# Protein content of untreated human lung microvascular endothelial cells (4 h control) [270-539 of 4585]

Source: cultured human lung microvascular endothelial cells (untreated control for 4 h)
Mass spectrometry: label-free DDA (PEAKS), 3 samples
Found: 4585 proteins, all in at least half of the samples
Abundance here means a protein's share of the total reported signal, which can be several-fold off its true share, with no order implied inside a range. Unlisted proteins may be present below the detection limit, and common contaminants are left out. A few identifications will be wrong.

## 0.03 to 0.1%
Gene name	Accession	Description
A0A1W2PRB8	A0A1W2PRB8	Cofactor required for Sp1 transcriptional activation subunit 6
ABCE1	P61221	ATP-binding cassette sub-family E member 1
ACAT1	P24752	Acetyl-CoA acetyltransferase, mitochondrial
ACTN4	O43707	Alpha-actinin-4
ADSS2	P30520	Adenylosuccinate synthetase isozyme 2
AGFG1	P52594	Arf-GAP domain and FG repeat-containing protein 1
AGO2	Q9UKV8	Protein argonaute-2
AHCY	P23526	Adenosylhomocysteinase
AHNAK2	Q8IVF2	Protein AHNAK2
AK1	P00568	Adenylate kinase isoenzyme 1
AK2	P54819	Adenylate kinase 2, mitochondrial
AKR1B1	P15121	Aldo-keto reductase family 1 member B1
AKR1C3	A0A0A0MSS8	Aldo-keto reductase family 1 member C3
AKR7A2	O43488	Aflatoxin B1 aldehyde reductase member 2
ANXA4	P09525	Annexin A4
APRT	P07741	Adenine phosphoribosyltransferase
ARF3	P61204	ADP-ribosylation factor 3
ARPC3	O15145	Actin-related protein 2/3 complex subunit 3
ARPC4	P59998	Actin-related protein 2/3 complex subunit 4
ATOX1	E5RIM7	Copper transport protein ATOX1
ATP5PD	O75947	ATP synthase peripheral stalk subunit d, mitochondrial
BANF1	O75531	Barrier-to-autointegration factor
BPNT2	Q9NX62	Golgi-resident adenosine 3',5'-bisphosphate 3'-phosphatase
BTF3	P20290	Transcription factor BTF3
CAND1	Q86VP6	Cullin-associated NEDD8-dissociated protein 1
CARM1	Q86X55	Histone-arginine methyltransferase CARM1
CAT	P04040	Catalase
CAV2	P51636	Caveolin-2
CBR1	P16152	Carbonyl reductase [NADPH] 1
CCDC25	Q86WR0	Coiled-coil domain-containing protein 25
CCT3	P49368	T-complex protein 1 subunit gamma
CCT7	Q99832	T-complex protein 1 subunit eta
CDC5L	Q99459	Cell division cycle 5-like protein
CNDP2	Q96KP4	Cytosolic non-specific dipeptidase
COMT	P21964	Catechol O-methyltransferase
COPA	P53621	Coatomer subunit alpha
COPB2	H0Y938	Coatomer subunit beta'
COPE	O14579	Coatomer subunit epsilon
COPG1	Q9Y678	Coatomer subunit gamma-1
CORO1C	Q9ULV4	Coronin-1C
CPSF1	Q10570	Cleavage and polyadenylation specificity factor subunit 1
CPT1A	P50416	Carnitine O-palmitoyltransferase 1, liver isoform
CRYAB	P02511	Alpha-crystallin B chain
CTNNA1	P35221	Catenin alpha-1
CTNND1	C9JZR2	Catenin delta-1
CTPS1	A0A3B3IRI2	CTP synthase
CYCS	C9JFR7	Cytochrome c
CYFIP1	Q7L576	Cytoplasmic FMR1-interacting protein 1
DBI	B8ZWD1	Acyl-CoA-binding protein
DBN1	Q16643	Drebrin
DCTN1	A0A804CDA6	Dynactin subunit 1
DDX1	A0A7I2V430	ATP-dependent RNA helicase DDX1
DDX3X	A0A0D9SF53	RNA helicase
DDX5	P17844	Probable ATP-dependent RNA helicase DDX5
DECR1	Q16698	2,4-dienoyl-CoA reductase [(3E)-enoyl-CoA-producing], mitochondrial
DLST	P36957	Dihydrolipoyllysine-residue succinyltransferase component of 2-oxoglutarate dehydrogenase complex, mitochondrial
DSTN	P60981	Destrin
DYNC1H1	Q14204	Cytoplasmic dynein 1 heavy chain 1
ECE1	P42892	Endothelin-converting enzyme 1
ECH1	Q13011	Delta(3,5)-Delta(2,4)-dienoyl-CoA isomerase, mitochondrial
ECHS1	P30084	Enoyl-CoA hydratase, mitochondrial
ECI2	O75521	Enoyl-CoA delta isomerase 2
EEA1	Q15075	Early endosome antigen 1
EEF1B2	P24534	Elongation factor 1-beta
EEF1D	P29692	Elongation factor 1-delta
EHD1	A0A024R571	EH domain-containing protein 1
EHD4	Q9H223	EH domain-containing protein 4
EIF2S3	P41091	Eukaryotic translation initiation factor 2 subunit 3
EIF3A	Q14152	Eukaryotic translation initiation factor 3 subunit A
EPRS1	P07814	Bifunctional glutamate/proline--tRNA ligase
ETFA	P13804	Electron transfer flavoprotein subunit alpha, mitochondrial
EZR	P15311	Ezrin
FASN	P49327	Fatty acid synthase
FHL2	Q14192	Four and a half LIM domains protein 2
FHOD1	Q9Y613	FH1/FH2 domain-containing protein 1
FKBP3	Q00688	Peptidyl-prolyl cis-trans isomerase FKBP3
G3BP1	Q13283	Ras GTPase-activating protein-binding protein 1
GALK1	P51570	Galactokinase
GANAB	Q14697	Neutral alpha-glucosidase AB
GARS1	P41250	Glycine--tRNA ligase
GET3	O43681	ATPase GET3
GFM1	Q96RP9	Elongation factor G, mitochondrial
GLB1	P16278	Beta-galactosidase
GLIPR2	Q9H4G4	Golgi-associated plant pathogenesis-related protein 1
GLO1	Q04760	Lactoylglutathione lyase
GLS	O94925	Glutaminase kidney isoform, mitochondrial
GOT2	P00505	Aspartate aminotransferase, mitochondrial
GPC1	P35052	Glypican-1
GPX8	Q8TED1	Probable glutathione peroxidase 8
GRIPAP1	A0A087WT45	GRIP1-associated protein 1
H1-5	P16401	Histone H1.5
HDLBP	A0A024R4E5	High density lipoprotein binding protein (Vigilin), isoform CRA_a
HK1	P19367	Hexokinase-1
HM13	Q8TCT9	Signal peptide peptidase
HMGN2	P05204	Non-histone chromosomal protein HMG-17
HNRNPA0	Q13151	Heterogeneous nuclear ribonucleoprotein A0
HNRNPA3	P51991	Heterogeneous nuclear ribonucleoprotein A3
HNRNPAB	D6RD18	Heterogeneous nuclear ribonucleoprotein A/B
HNRNPF	P52597	Heterogeneous nuclear ribonucleoprotein F
HNRNPR	O43390	Heterogeneous nuclear ribonucleoprotein R
HNRNPU	Q00839	Heterogeneous nuclear ribonucleoprotein U
HSPA12B	Q96MM6	Heat shock 70 kDa protein 12B
HSPA1B	A0A0G2JIW1	Heat shock 70 kDa protein 1B
HSPA4	P34932	Heat shock 70 kDa protein 4
HSPE1	P61604	10 kDa heat shock protein, mitochondrial
HSPH1	Q92598	Heat shock protein 105 kDa
HUWE1	Q7Z6Z7	E3 ubiquitin-protein ligase HUWE1
HYOU1	Q9Y4L1	Hypoxia up-regulated protein 1
IARS1	P41252	Isoleucine--tRNA ligase, cytoplasmic
ICAM2	J3QRT5	Intercellular adhesion molecule 2
IDH1	O75874	Isocitrate dehydrogenase [NADP] cytoplasmic
IDH2	P48735	Isocitrate dehydrogenase [NADP], mitochondrial
IMPDH2	A0A7I2V2T3	Inosine-5'-monophosphate dehydrogenase
IPO5	O00410	Importin-5
ITGB3	P05106	Integrin beta-3
KARS1	Q15046	Lysine--tRNA ligase
KDSR	Q06136	3-ketodihydrosphingosine reductase
KHDRBS1	Q07666	KH domain-containing, RNA-binding, signal transduction-associated protein 1
KHSRP	M0R0C6	Far upstream element-binding protein 2
KPNA4	O00629	Importin subunit alpha-3
KRT7	P08729	Keratin, type II cytoskeletal 7
LAMP1	P11279	Lysosome-associated membrane glycoprotein 1
LASP1	Q14847	LIM and SH3 domain protein 1
LGALS3	P17931	Galectin-3
LMAN2	Q12907	Vesicular integral-membrane protein VIP36
LRCH3	Q96II8	DISP complex protein LRCH3
LUZP1	Q86V48	Leucine zipper protein 1
MACROH2A1	O75367	Core histone macro-H2A.1
MAP1B	P46821	Microtubule-associated protein 1B
MAPRE1	Q15691	Microtubule-associated protein RP/EB family member 1
MARS1	P56192	Methionine--tRNA ligase, cytoplasmic
MAT2A	P31153	S-adenosylmethionine synthase isoform type-2
MATR3	A8MXP9	Matrin-3
MOGS	Q13724	Mannosyl-oligosaccharide glucosidase
MRC1	P22897	Macrophage mannose receptor 1
MRPL15	Q9P015	Large ribosomal subunit protein uL15m
NACA	E9PAV3	Nascent polypeptide-associated complex subunit alpha, muscle-specific form
NANS	Q9NR45	N-acetylneuraminate-9-phosphate synthase
NARS1	O43776	Asparagine--tRNA ligase, cytoplasmic
NCEH1	Q6PIU2	Neutral cholesterol ester hydrolase 1
NDUFA9	Q16795	NADH dehydrogenase [ubiquinone] 1 alpha subcomplex subunit 9, mitochondrial
NDUFB10	O96000	NADH dehydrogenase [ubiquinone] 1 beta subcomplex subunit 10
NDUFS1	P28331	NADH-ubiquinone oxidoreductase 75 kDa subunit, mitochondrial
NIBAN2	Q96TA1	Protein Niban 2
NIFK	Q9BYG3	MKI67 FHA domain-interacting nucleolar phosphoprotein
NME1-NME2	Q32Q12	Nucleoside diphosphate kinase
NOP58	Q9Y2X3	Nucleolar protein 58
NPC2	P61916	NPC intracellular cholesterol transporter 2
NQO1	P15559	NAD(P)H dehydrogenase [quinone] 1
NSF	P46459	Vesicle-fusing ATPase
NT5E	P21589	5'-nucleotidase
P4HB	P07237	Protein disulfide-isomerase
PA2G4	Q9UQ80	Proliferation-associated protein 2G4
PAFAH1B2	P68402	Platelet-activating factor acetylhydrolase IB subunit alpha2
PALM2AKAP2	Q9Y2D5	PALM2-AKAP2 fusion protein
PARP1	P09874	Poly [ADP-ribose] polymerase 1
PARP4	Q9UKK3	Protein mono-ADP-ribosyltransferase PARP4
PDHB	P11177	Pyruvate dehydrogenase E1 component subunit beta, mitochondrial
PDLIM1	O00151	PDZ and LIM domain protein 1
PFKL	P17858	ATP-dependent 6-phosphofructokinase, liver type
PHB1	P35232	Prohibitin 1
PLEC	Q15149	Plectin
PLIN3	O60664	Perilipin-3
PLOD1	Q02809	Procollagen-lysine,2-oxoglutarate 5-dioxygenase 1
PML	P29590	Protein PML
PODXL	O00592	Podocalyxin
POTEKP	Q9BYX7	Putative beta-actin-like protein 3
PPM1F	P49593	Protein phosphatase 1F
PRDX3	P30048	Thioredoxin-dependent peroxide reductase, mitochondrial
PRDX5	P30044	Peroxiredoxin-5, mitochondrial
PRKDC	P78527	DNA-dependent protein kinase catalytic subunit
PRMT1	E9PKG1	Protein arginine N-methyltransferase 1
PSMA1	P25786	Proteasome subunit alpha type-1
PSMB1	P20618	Proteasome subunit beta type-1
PSMB5	P28074	Proteasome subunit beta type-5
PSMC2	C9JX88	26S proteasome AAA-ATPase subunit RPT1
PSMC4	P43686	26S proteasome regulatory subunit 6B
PSMC5	P62195	26S proteasome regulatory subunit 8
PSMD2	Q13200	26S proteasome non-ATPase regulatory subunit 2
PSMD3	O43242	26S proteasome non-ATPase regulatory subunit 3
PSMD6	Q15008	26S proteasome non-ATPase regulatory subunit 6
PSME1	Q06323	Proteasome activator complex subunit 1
PTGR1	Q14914	Prostaglandin reductase 1
PTMA	B8ZZQ6	Prothymosin alpha
PXDN	Q92626	Peroxidasin homolog
RAB14	P61106	Ras-related protein Rab-14
RAB2A	P61019	Ras-related protein Rab-2A
RAB5B	P61020	Ras-related protein Rab-5B
RAB5C	P51148	Ras-related protein Rab-5C
RARS1	P54136	Arginine--tRNA ligase, cytoplasmic
RBM8A	Q9Y5S9	RNA-binding protein 8A
RCN1	Q15293	Reticulocalbin-1
RETREG3	Q86VR2	Reticulophagy regulator 3
RPA1	P27694	Replication protein A 70 kDa DNA-binding subunit
RPL11	P62913	Large ribosomal subunit protein uL5
RPL13A	M0QYS1	60S ribosomal protein L13a
RPL14	P50914	Large ribosomal subunit protein eL14
RPL15	P61313	Large ribosomal subunit protein eL15
RPL18A	Q02543	Large ribosomal subunit protein eL20
RPL19	J3QR09	Ribosomal protein L19
RPL21	P46778	Large ribosomal subunit protein eL21
RPL23A	P62750	Large ribosomal subunit protein uL23
RPL26	P61254	Large ribosomal subunit protein uL24
RPL28	P46779	Large ribosomal subunit protein eL28
RPL32	P62910	Large ribosomal subunit protein eL32
RPL35A	P18077	Large ribosomal subunit protein eL33
RPL37A	P61513	Large ribosomal subunit protein eL43
RPS15	K7ELC2	40S ribosomal protein S15
RPS17	P08708	Small ribosomal subunit protein eS17
RPS18	P62269	Small ribosomal subunit protein uS13
RPS19	P39019	Small ribosomal subunit protein eS19
RPS23	P62266	Small ribosomal subunit protein uS12
RPS24	E7ETK0	40S ribosomal protein S24
RPS4X	P62701	Small ribosomal subunit protein eS4, X isoform
RPS6	P62753	Small ribosomal subunit protein eS6
RPS8	P62241	Small ribosomal subunit protein eS8
RRBP1	Q9P2E9	Ribosome-binding protein 1
RSU1	Q15404	Ras suppressor protein 1
RTCB	Q9Y3I0	RNA-splicing ligase RtcB homolog
RUVBL1	Q9Y265	RuvB-like 1
SEC22B	O75396	Vesicle-trafficking protein SEC22b
SEC23A	Q15436	Protein transport protein Sec23A
SEPTIN7	Q16181	Septin-7
SERBP1	Q8NC51	SERPINE1 mRNA-binding protein 1
SERPINB6	A0A087X1N8	Serpin B6
SET	Q01105	Protein SET
SFPQ	P23246	Splicing factor, proline- and glutamine-rich
SH3BGRL	O75368	Adapter SH3BGRL
SLC3A2	A0A7P0TAN7	4F2 cell-surface antigen heavy chain
SMARCD1	Q96GM5	SWI/SNF-related matrix-associated actin-dependent regulator of chromatin subfamily D member 1
SMC3	Q9UQE7	Structural maintenance of chromosomes protein 3
SNCA	P37840	Alpha-synuclein
SNRPD3	P62318	Small nuclear ribonucleoprotein Sm D3
SQOR	Q9Y6N5	Sulfide:quinone oxidoreductase, mitochondrial
SQSTM1	Q13501	Sequestosome-1
SRP14	P37108	Signal recognition particle 14 kDa protein
SRP9	P49458	Signal recognition particle 9 kDa protein
SRSF1	J3KTL2	Serine/arginine-rich splicing factor 1
SSR4	P51571	Translocon-associated protein subunit delta
ST13	P50502	Hsc70-interacting protein
STOM	P27105	Stomatin
STRAP	Q9Y3F4	Serine-threonine kinase receptor-associated protein
SUCLG2	Q96I99	Succinate--CoA ligase [GDP-forming] subunit beta, mitochondrial
TBC1D13	Q9NVG8	TBC1 domain family member 13
TBCB	A0A494C0X0	Tubulin-folding cofactor B
TBL3	Q12788	Transducin beta-like protein 3
TMEM43	Q9BTV4	Transmembrane protein 43
TMOD3	Q9NYL9	Tropomodulin-3
TNPO1	Q92973	Transportin-1
TNS1	A0A2R8Y4T1	Tensin-1
TPD52L2	O43399	Tumor protein D54
TPT1	Q5W0H4	Translationally-controlled tumor protein
TRMT1	Q9NXH9	tRNA (guanine(26)-N(2))-dimethyltransferase
TTC28	Q96AY4	Tetratricopeptide repeat protein 28
TXN	P10599	Thioredoxin
TXNL1	O43396	Thioredoxin-like protein 1
UBE2I	H3BQQ9	SUMO-conjugating enzyme UBC9
UBE3A	Q05086	Ubiquitin-protein ligase E3A
UBR4	Q5T4S7	E3 ubiquitin-protein ligase UBR4
UCHL3	P15374	Ubiquitin carboxyl-terminal hydrolase isozyme L3
UGDH	O60701	UDP-glucose 6-dehydrogenase
UGGT1	Q9NYU2	UDP-glucose:glycoprotein glucosyltransferase 1
UQCRC2	P22695	Cytochrome b-c1 complex subunit 2, mitochondrial
USP14	P54578	Ubiquitin carboxyl-terminal hydrolase 14
USP5	P45974	Ubiquitin carboxyl-terminal hydrolase 5
VARS1	P26640	Valine--tRNA ligase
VPS35	Q96QK1	Vacuolar protein sorting-associated protein 35
XRN2	Q9H0D6	5'-3' exoribonuclease 2
YBX1	P67809	Y-box-binding protein 1
YWHAH	Q04917	14-3-3 protein eta